# LRRC17 (Leucine rich repeat containing 17) in Equus caballus

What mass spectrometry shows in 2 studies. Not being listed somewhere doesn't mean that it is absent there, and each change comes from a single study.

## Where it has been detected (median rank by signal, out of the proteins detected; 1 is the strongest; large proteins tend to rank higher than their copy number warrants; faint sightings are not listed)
- articular cartilage | no. 1400 of 3000 (1 study)
- deep digital flexor tendon | no. 1800 of 3900 (1 study)
- common digital extensor tendon | no. 1800 of 3800 (1 study)
- superficial digital flexor tendon | no. 2300 of 4600 (1 study)